# Compounds identified in pooled tissues of multiflora rose (Rosa multiflora)

Several tissues of multiflora rose, a climbing rose native to East Asia, were profiled by liquid chromatography with tandem mass spectrometry. Compounds were named by matching their fragment spectra against reference libraries, and spectra that repeated the same compound were collapsed. Library matching identifies only part of a plant extract, so many major metabolites are expected to be missing.

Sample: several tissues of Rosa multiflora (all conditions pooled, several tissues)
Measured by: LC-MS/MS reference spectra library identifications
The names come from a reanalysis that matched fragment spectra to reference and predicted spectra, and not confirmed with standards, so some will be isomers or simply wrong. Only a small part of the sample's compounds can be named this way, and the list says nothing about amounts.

2-Isopropylmalic acid
3-O-Feruloylquinic acid
3-O-Methylquercetin
5'-Methylthioadenosine
[(2S,3S)-5,7-Dihydroxy-4-oxo-2-phenyl-2,3-dihydrochromen-3-yl] acetate
Adenine
Choline
Citramalic acid
Citric acid
Coniferyl aldehyde
Dehydroascorbic acid
Ellagic acid
Epigallocatechin
Guanosine
Jasmonic acid
Methyl ferulate
Methyl gallate
N-Acetylphenylalanine
N-Acetyltryptophan
N6-Threonylcarbamoyladenosine
Phenylalanine
Phloretin
Phosphocholine
Pinocembrin
Pinoresinol
Quinic acid
Riboflavin
Syringaldehyde
Theogallin
Threonic acid
Tryptophan

Much of the list belongs to phenolic metabolism. It includes gallic and ellagic acid derivatives (methyl gallate, theogallin, ellagic acid), the building blocks of the hydrolysable tannins typical of roses, together with flavonoids (epigallocatechin, 3-O-methylquercetin, pinocembrin, phloretin) and monolignol-pathway products (coniferyl aldehyde, methyl ferulate, syringaldehyde, pinoresinol). Organic acids (citric, quinic, citramalic, 2-isopropylmalic) and the stress hormone jasmonic acid also appear, and because the tissues were pooled, no compound can be assigned to a particular organ.